**ATP-binding protein (PP_3988), Pseudomonas putida**

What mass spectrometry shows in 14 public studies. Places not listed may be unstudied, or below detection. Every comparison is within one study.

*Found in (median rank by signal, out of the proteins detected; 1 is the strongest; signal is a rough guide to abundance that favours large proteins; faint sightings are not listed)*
• cultured cells [rank 510 of 2000 (14 studies, middle half 400 to 730)]

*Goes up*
• Pseudomonas putida KT2440 isoprenol-producing CRISPRi strains; CRISPRi of PP_0812, PP_0815 vs control strain: 4.8x (n=3)
• Pseudomonas putida KT2440 isoprenol-producing CRISPRi strains; CRISPRi of PP_0812, PP_1769 vs control strain: 4x (n=3)
• Pseudomonas putida KT2440 isoprenol-producing CRISPRi strains; CRISPRi of PP_0812, PP_4189 vs control strain: 4.5x (n=3)
• Pseudomonas putida KT2440 isoprenol-producing CRISPRi strains; CRISPRi of PP_0813, PP_0814, PP_1769 vs control strain: 3.8x (n=3)
• Pseudomonas putida KT2440 isoprenol-producing CRISPRi strains; CRISPRi of PP_0813, PP_0814 vs control strain: 3.8x (n=3)

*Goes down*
• engineered Pseudomonas putida KT2440 strain 2162 cells; gacA deletion vs parent strain: 4.2x (n=4)
• cells of engineered Pseudomonas putida KT2440 strains; evolved strain LSM1 vs parental strain JE3692, both in glucose minimal medium: 1.8x (n=4)
• genome-reduced Pseudomonas putida KT2440 SEM1.4 cells grown on acetate minimal medium; acetate-evolved clone vs parental strain, both grown in 100 mM acetate: 18x (n=4)
• genome-reduced Pseudomonas putida KT2440 SEM1.4 cells grown on acetate minimal medium; gacA E197K and fabB L77P double mutant vs parental strain, both grown in 100 mM acetate: 17x (n=4)